YLPM1 – YLP motif-containing protein 1 in Homo sapiens (entries 1 to 255 of 767)

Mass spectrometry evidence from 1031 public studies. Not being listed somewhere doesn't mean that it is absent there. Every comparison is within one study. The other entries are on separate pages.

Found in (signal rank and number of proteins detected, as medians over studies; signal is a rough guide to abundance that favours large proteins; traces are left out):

- iPSC-derived neural cells  no. 180 of 8300 (1 study)
- fibroblasts (Homo sapiens with Human betaherpesvirus 5)  no. 210 of 6900 (1 study)
- OCI-Ly1 cells  no. 240 of 7900 (1 study)
- NCI-H929 cells  no. 260 of 8500 (1 study)
- iPSC-derived neuronal cells  no. 270 of 7600 (1 study)
- D283 Med cells  no. 310 of 9600 (1 study)
- 1BR3-hTERT cells  no. 300 of 7400 (1 study)
- embryoid bodies  no. 330 of 7200 (1 study)
- TEX cells  no. 340 of 6800 (1 study)
- JJN-3 cells  no. 390 of 8400 (1 study)
- KBM-7 cells  no. 380 of 7500 (1 study)
- NALM-6 cells  no. 400 of 8100 (1 study)
- LM2 cells  no. 390 of 7400 (1 study)
- MCF7 and T47D cells  no. 410 of 7400 (1 study)
- RC-K8 cells  no. 450 of 7800 (1 study)
- cervical squamous cell carcinoma cells  no. 420 of 6300 (1 study)
- K029A cells  no. 440 of 6600 (1 study)
- Hep3B2.1-7 cells  no. 440 of 6600 (1 study)
- testis  no. 420 of 5700 (1 study)
- pericytes (Homo sapiens with Severe acute respiratory syndrome coronavirus 2)  no. 460 of 6500 (1 study)
- A549 cells (Homo sapiens with Simian adenovirus Y25 with Severe acute respiratory syndrome coronavirus 2)  no. 470 of 6400 (1 study)
- MEL202 R625G-DEG cells  no. 560 of 7900 (1 study)
- pericytes (Homo sapiens with Human immunodeficiency virus 1 with Severe acute respiratory syndrome coronavirus 2)  no. 530 of 6500 (1 study)
- renal proximal tubular epithelial cells  no. 590 of 7500 (1 study)
- mammary xenograft tumor (Homo sapiens with Mus musculus)  no. 620 of 8100 (1 study)
- valve interstitial cells  no. 610 of 7600 (1 study)
- cancer cell lines  no. 590 of 6900 (2 studies, 450 to 720)
- renal proximal tubular epithelial cells (Homo sapiens with BK polyomavirus)  no. 610 of 7500 (1 study)
- fibroblasts (Homo sapiens with Murine respirovirus)  no. 600 of 7300 (1 study)
- HFFF-TERT fibroblasts (Homo sapiens with Human betaherpesvirus 5)  no. 610 of 7000 (2 studies, 500 to 730)
- 1411H cells  no. 340 of 2100 (1 study)
- stem cell-derived cerebral organoids  no. 560 of 5600 (1 study)
- TIG-3 cells  no. 610 of 6700 (1 study)
- A549 cells (Homo sapiens with Human adenovirus C serotype 5)  no. 570 of 5600 (1 study)
- acute myeloid leukemia cells  no. 510 of 4300 (1 study)
- cultured breast cell line  no. 650 of 6900 (1 study)
- pancreatic neuroendocrine neoplasm  no. 650 of 7000 (1 study)
- HLE-B3 cells  no. 540 of 4600 (1 study)
- SNU-C5 cells (Homo sapiens with Escherichia coli)  no. 750 of 9100 (1 study)
- GP2d cells  no. 640 of 6200 (1 study)
- LNCaP AI cells  no. 670 of 6700 (1 study)
- MOLT-4 cells  no. 620 of 5600 (2 studies, 450 to 800)
- NCI-H1568 cells  no. 710 of 7200 (1 study)
- NCM460 cells  no. 310 of 1300 (1 study)
- Huh7 cells (Homo sapiens with SARS coronavirus)  no. 670 of 6500 (1 study)
- glioblastoma tumor  no. 480 of 3100 (1 study)
- SNU-C5 cells  no. 760 of 8000 (1 study)
- A549-hACE2 cells (Homo sapiens with Severe acute respiratory syndrome coronavirus 2)  no. 700 of 6700 (1 study)
- A549-hACE2 cells  no. 710 of 6700 (1 study)
- Flp-In T-REx 293 cells  no. 800 of 8300 (1 study)
- GSC456 glioblastoma stem cells  no. 740 of 7000 (1 study)
- skull  no. 590 of 4200 (2 studies, 190 to 990)
- CD34+ hematopoietic stem/progenitor cells  no. 770 of 7000 (1 study)
- SCC13 cells  no. 610 of 4400 (1 study)
- BT-20 cells  no. 840 of 8100 (1 study)
- embryonic stem cells  no. 790 of 7100 (6 studies, 390 to 4800)
- tumor  no. 740 of 6200 (1 study)
- N/TERT-1 keratinocytes  no. 780 of 6900 (1 study)
- urothelial cells  no. 820 of 7500 (1 study)
- BT-549 cells  no. 800 of 7000 (3 studies, 590 to 830)
- urothelial cells (Homo sapiens with BK polyomavirus)  no. 840 of 7500 (1 study)
- mesenchymal stem cells  no. 810 of 6900 (2 studies, 590 to 1000)
- pericytes  no. 790 of 6500 (1 study)
- LS180 cells  no. 1000 of 11000 (1 study)
- HaCaT cells (Homo sapiens with Human alphaherpesvirus 1)  no. 760 of 5800 (1 study)
- TT cells  no. 900 of 8100 (1 study)
- osteosarcoma cells  no. 850 of 7100 (1 study)
- RH36 cells  no. 660 of 4300 (1 study)
- SNU-423 cells  no. 840 of 6600 (1 study)
- Panc 10.05 cells  no. 770 of 5500 (1 study)
- B cells  no. 690 of 4400 (2 studies, 160 to 1200)
- WM239A cells  no. 880 of 7200 (1 study)
- kidney tubular epithelial cells  no. 1000 of 9200 (1 study)
- medulloblastoma  no. 930 of 7700 (2 studies, 820 to 1000)
- A-498 cells  no. 910 of 7400 (1 study)
- MRC-5 cells  no. 830 of 5900 (1 study)
- giant cell tumor of bone cells  no. 910 of 7000 (1 study)
- mesangial cells  no. 900 of 6800 (1 study)
- HFFF2 cells  no. 890 of 6700 (1 study)
- cortical plate  no. 560 of 2600 (1 study)
- Huh7 cells (Homo sapiens with MERS coronavirus)  no. 910 of 6900 (1 study)
- iPSC-derived retinal pigment epithelium  no. 970 of 7600 (1 study)
- T2 cells  no. 770 of 4700 (1 study)
- hESC-derived organoids  no. 950 of 7200 (1 study)
- SK-N-BE(2) cells (Homo sapiens with Human alphaherpesvirus 3)  no. 850 of 5600 (1 study)
- iPSC-derived cardioids  no. 780 of 4600 (1 study)
- astrocytes (Homo sapiens with Human immunodeficiency virus 1 with Severe acute respiratory syndrome coronavirus 2)  no. 860 of 5600 (1 study)
- MRC-5 cells (Homo sapiens with Simian adenovirus Y25 with Severe acute respiratory syndrome coronavirus 2)  no. 880 of 5900 (1 study)
- medulloblastoma tumor  no. 1100 of 8300 (1 study)
- NBL-S cells  no. 730 of 3900 (1 study)
- SEM cells  no. 1100 of 8100 (1 study)
- EBC-1 cells  no. 840 of 5000 (2 studies, 500 to 1200)
- gastric cancer cell lines  no. 1000 of 7500 (1 study)
- KG-1a cells  no. 920 of 6000 (1 study)
- LM3 cells  no. 880 of 5300 (1 study)
- ovarian clear cell carcinoma cells  no. 950 of 6100 (1 study)
- KYSE-270 cells  no. 1100 of 8300 (1 study)
- JeKo-1 cells  no. 910 of 5500 (1 study)
- HFFF2 cells (Homo sapiens with Human betaherpesvirus 5)  no. 1000 of 6800 (1 study)
- astrocytes (Homo sapiens with Severe acute respiratory syndrome coronavirus 2)  no. 920 of 5600 (1 study)
- pluripotent stem cell-derived neurons  no. 780 of 4100 (1 study)
- SK-MEL-28 cells  no. 1300 of 11000 (1 study)
- HEK293T cells (Homo sapiens with Human immunodeficiency virus 1)  no. 350 of 800 (1 study)
- SET-2 cells  no. 970 of 5900 (1 study)
- 293T cells (Homo sapiens with Severe acute respiratory syndrome coronavirus 2)  no. 1100 of 7600 (1 study)
- SH-SY5Y cells  no. 1100 of 7500 (13 studies, middle half 660 to 1400)
- SU.86.86 cells  no. 1100 of 7900 (1 study)
- neural stem cell spheroids  no. 660 of 2600 (1 study)
- ERα-CALUX cells  no. 890 of 4700 (1 study)
- prostate tumor orthograft (Homo sapiens with Mus musculus)  no. 700 of 3000 (1 study)
- IMR-32 cells  no. 730 of 3200 (1 study)
- HT-1080 cells  no. 1200 of 8200 (3 studies, 720 to 1600)
- RS4;11 cells  no. 1000 of 5800 (1 study)
- Hs 578T cells  no. 1000 of 5600 (2 studies, 420 to 1600)
- cortical organoids  no. 930 of 4900 (4 studies, 570 to 1900)
- luminal progenitor cells  no. 1000 of 5800 (1 study)
- A549 cells  no. 1100 of 6200 (29 studies, middle half 730 to 2000)
- Kasumi-1 cells  no. 920 of 4500 (3 studies, 920 to 1300)
- SW1990 cells  no. 1200 of 7000 (1 study)
- stem cell-derived islets  no. 960 of 4700 (1 study)
- fibroblasts  no. 1200 of 7000 (4 studies, 380 to 2100)
- neurons  no. 1100 of 5800 (1 study)
- T-ALL cells  no. 980 of 4800 (2 studies, 960 to 1000)
- EA.hy926 cells  no. 1300 of 7900 (2 studies, 960 to 1600)
- OMM2.3 cells  no. 820 of 3300 (1 study)
- KM12L4a cells  no. 1100 of 5600 (1 study)
- spleen  no. 820 of 3200 (1 study)
- bone marrow mesenchymal stem cells  no. 1100 of 5500 (2 studies, 900 to 1300)
- SF188 cells  no. 760 of 2800 (1 study)
- MDA-MB-435 cells  no. 660 of 2000 (1 study)
- HEK293T cells (Homo sapiens with Severe acute respiratory syndrome coronavirus 2)  no. 1100 of 5200 (1 study)
- induced pluripotent stem cells  no. 1200 of 7000 (20 studies, middle half 1100 to 1700)
- dermal microvascular endothelial cells  no. 1200 of 6700 (2 studies, 970 to 1400)
- MDA-MB-231-LM2 cells  no. 1100 of 5600 (1 study)
- HFFF-TERT fibroblasts  no. 1200 of 6900 (2 studies, 550 to 1900)
- fibroblasts (Homo sapiens with human cytomegalovirus)  no. 1200 of 6600 (1 study)
- Ewing sarcoma xenograft tumors (Homo sapiens with Mus musculus)  no. 1100 of 5600 (1 study)
- peripheral blood mononuclear cells  no. 1200 of 6100 (4 studies, 640 to 3300)
- iPSC-derived cortical neurons  no. 1100 of 5500 (2 studies, 720 to 1500)
- H9 embryonic stem cells  no. 1000 of 4600 (1 study)
- A431 cells  no. 1400 of 8000 (2 studies, 640 to 2100)
- osteoblasts  no. 1300 of 7100 (1 study)
- HFFF-TERT fibroblasts (Homo sapiens with Vaccinia virus)  no. 1300 of 6900 (2 studies, 590 to 1900)
- ventricular zone  no. 770 of 2600 (1 study)
- HSMM-C3 cells  no. 990 of 4100 (1 study)
- 1321N1 cells  no. 1600 of 11000 (1 study)
- peripheral blood leukocytes  no. 980 of 4100 (1 study)
- OECM-1 cells  no. 1300 of 6700 (1 study)
- A549 cells (Homo sapiens with Influenza B virus)  no. 1100 of 5300 (1 study)
- iPSC-derived astrocytes (Homo sapiens with JC polyomavirus)  no. 1400 of 7600 (1 study)
- OVCAR-3 cells  no. 1300 of 7300 (3 studies, 1200 to 2100)
- VCaP cells  no. 1200 of 6300 (2 studies, 850 to 1600)
- HCCLM3 cells  no. 1200 of 5800 (1 study)
- double-positive cells  no. 1200 of 5800 (1 study)
- HK-2 cells (Homo sapiens with Severe acute respiratory syndrome coronavirus 2)  no. 1000 of 4300 (1 study)
- retinal pigment epithelium  no. 1300 of 7100 (1 study)
- MFM223 and MDA-MB-231 cells  no. 1300 of 6900 (1 study)
- EOL-1 cells  no. 1200 of 5900 (1 study)
- 451Lu cells  no. 1000 of 4000 (1 study)
- breast  no. 1200 of 5900 (1 study)
- Burkitt lymphoma tumor  no. 1100 of 4900 (1 study)
- peripheral blood AML blasts  no. 1200 of 5500 (1 study)
- NB1 cells  no. 1500 of 8300 (2 studies, 710 to 2200)
- THP-1 macrophages (Homo sapiens with Vaccinia virus)  no. 1400 of 7200 (1 study)
- COR-L24 cells  no. 1500 of 8500 (1 study)
- peripheral blood leukemia cells  no. 1200 of 5600 (3 studies)
- UT-7 cells  no. 1200 of 5900 (1 study)
- Ewing sarcoma cells  no. 1400 of 7300 (1 study)
- OCI-AML3 cells  no. 1100 of 4300 (3 studies, 1000 to 2400)
- NLF cells  no. 990 of 3600 (1 study)
- Huh7 cells (Homo sapiens with Severe acute respiratory syndrome coronavirus 2)  no. 1300 of 5900 (2 studies, 1000 to 1500)
- bladder cancer cell lines  no. 1200 of 4900 (1 study)
- low-grade serous ovarian carcinoma cell lines  no. 1200 of 5500 (1 study)
- U1 cells (Homo sapiens with Human immunodeficiency virus 1)  no. 1400 of 6400 (1 study)
- foreskin fibroblasts  no. 1200 of 4900 (2 studies, 690 to 1700)
- SK-N-SH cells (Homo sapiens with Severe acute respiratory syndrome coronavirus 2)  no. 1200 of 4600 (1 study)
- A549 cells (Homo sapiens with Influenza A virus)  no. 1400 of 7100 (4 studies, 480 to 2100)
- VM-Cub-1 cells  no. 840 of 2400 (1 study)
- A431/CCKBR cells  no. 1000 of 3500 (1 study)
- aortic smooth muscle cells  no. 1200 of 5300 (1 study)
- Expi293F cells  no. 1000 of 3400 (1 study)
- neural progenitor cells  no. 1100 of 4000 (6 studies, 860 to 2200)
- lentoid bodies  no. 1600 of 8700 (1 study)
- Mast97 cells  no. 1600 of 8700 (1 study)
- proximal tubular epithelial cells  no. 1400 of 6400 (1 study)
- iPSC-derived cardiac cells  no. 1500 of 6800 (1 study)
- ME-1 cells  no. 1300 of 5800 (1 study)
- AsPC-1 cells  no. 1400 of 6700 (1 study)
- HaCaT cells  no. 1300 of 5800 (5 studies, 760 to 2700)
- MAST109 cells  no. 1700 of 8700 (1 study)
- HEK293T cells (Homo sapiens with Human immunodeficiency virus 2)  no. 510 of 820 (1 study)
- U2OS cells  no. 1400 of 5900 (16 studies, middle half 940 to 2000)
- OCI-AML5 cells  no. 1400 of 5900 (1 study)
- MIA PaCa-2 cells  no. 1400 of 6100 (9 studies, middle half 870 to 2500)
- BeWo b30 cells  no. 1100 of 4000 (1 study)
- HFFF-TERT fibroblasts (Homo sapiens with human cytomegalovirus)  no. 1400 of 5800 (1 study)
- SK-BR-3 cells  no. 1400 of 5600 (3 studies, 1100 to 2200)
- BJ-5ta cells  no. 1500 of 6400 (1 study)
- prostate cancer cells  no. 1700 of 8400 (2 studies, 1300 to 2100)
- hTERT RPE-1 cells  no. 1500 of 7100 (3 studies, 550 to 2500)
- OPM-2 cells  no. 1600 of 8100 (1 study)
- SD-1 cells  no. 1400 of 5700 (1 study)
- ML-2 cells  no. 1400 of 5800 (1 study)
- CHP-212 cells  no. 800 of 1900 (1 study)
- MM6 cells  no. 1400 of 5900 (1 study)
- Mono-Mac-6 cells  no. 1400 of 6000 (1 study)
- LS1034 cells  no. 1600 of 7900 (1 study)
- OCI-AML2 cells  no. 1300 of 5200 (2 studies, 1300 to 1400)
- SW620 cells  no. 1500 of 6500 (5 studies, 890 to 3000)
- SUM159PT cells  no. 1400 of 5600 (6 studies, 940 to 3800)
- PL-21 cells  no. 1400 of 5700 (1 study)
- ARPE-19 cells  no. 1500 of 6600 (2 studies, 540 to 2500)
- SIG-M5 cells  no. 1400 of 5800 (1 study)
- HMC3 cells  no. 1700 of 8100 (2 studies, 1400 to 1900)
- Huh7 cells  no. 1600 of 7300 (10 studies, middle half 1000 to 2600)
- cerebral organoids  no. 1400 of 5700 (8 studies, middle half 1000 to 1800)
- HEK293T cells  no. 1400 of 5400 (43 studies, middle half 940 to 1900)
- H1792 cells  no. 1000 of 2900 (1 study)
- HEL92.1.7 cells  no. 1400 of 5800 (1 study)
- Calu-3 cells (Homo sapiens with Severe acute respiratory syndrome coronavirus 2)  no. 1600 of 7400 (4 studies, 520 to 2700)
- CD4+ T cells  no. 1400 of 5200 (4 studies, 1000 to 1700)
- HAP1 cells  no. 1600 of 7000 (12 studies, middle half 950 to 1900)
- lymphoma cell lines  no. 1800 of 9100 (1 study)
- ALL-SIL cells  no. 1100 of 3300 (1 study)
- MD55A3 cells  no. 1700 of 7700 (1 study)
- CD34+ bone marrow cells  no. 1200 of 4100 (1 study)
- SW1710 cells  no. 980 of 2500 (1 study)
- OV231 cells  no. 1600 of 7200 (1 study)
- hCMEC/D3 cells  no. 1400 of 5500 (2 studies, 1100 to 1800)
- naive T cells  no. 1400 of 5400 (1 study)
- DU145 cells  no. 1500 of 6200 (2 studies, 1400 to 1700)
- A549-ACE2 cells (Homo sapiens with Severe acute respiratory syndrome coronavirus 2)  no. 1500 of 5700 (3 studies, 250 to 1900)
- AC16 cells (Homo sapiens with Severe acute respiratory syndrome coronavirus 2)  no. 1300 of 4400 (1 study)
- T47D cells  no. 1500 of 5600 (5 studies, 570 to 2800)
- PEO1 cells  no. 1600 of 6300 (1 study)
- SKOV3-IP1 cells  no. 1600 of 6300 (1 study)
- U937 cells  no. 1400 of 5400 (6 studies, 620 to 2500)
- KM12 cells  no. 1500 of 5500 (2 studies, 1400 to 1500)
- Merkel cell carcinoma xenograft tumor (Homo sapiens with Mus musculus)  no. 2100 of 11000 (1 study)
- Caco-2 cells (Homo sapiens with Severe acute respiratory syndrome coronavirus 2)  no. 1400 of 5100 (4 studies, 930 to 1800)
- neuroblastoma cells  no. 1000 of 2700 (2 studies, 890 to 1200)
- PNT1A cells  no. 1500 of 5300 (1 study)
- DAOY cells  no. 1600 of 5900 (2 studies, 1300 to 1800)
- C-28/I2 cells  no. 1200 of 3800 (1 study)
- 293T cells  no. 1500 of 5400 (2 studies, 1100 to 1800)
- A549-ACE2 cells  no. 1500 of 5700 (3 studies, 250 to 2100)
- MOLM-13 cells  no. 1600 of 5800 (3 studies, 1500 to 3000)
- PEER cells  no. 1200 of 3400 (1 study)
- HCT116 cells  no. 1500 of 5400 (31 studies, middle half 1200 to 2300)
- MCF-7 cells  no. 1400 of 5000 (27 studies, middle half 1100 to 2300)
- Caco-2 cells  no. 1500 of 5200 (5 studies, 140 to 2700)
- MDA-MB-231 cells  no. 1400 of 4800 (32 studies, middle half 980 to 2300)
- bone marrow plasma cells  no. 1400 of 4900 (2 studies, 880 to 2000)
- lymphoblastoid cells  no. 1200 of 3600 (2 studies, 620 to 1800)
- monocytes  no. 1300 of 3900 (1 study)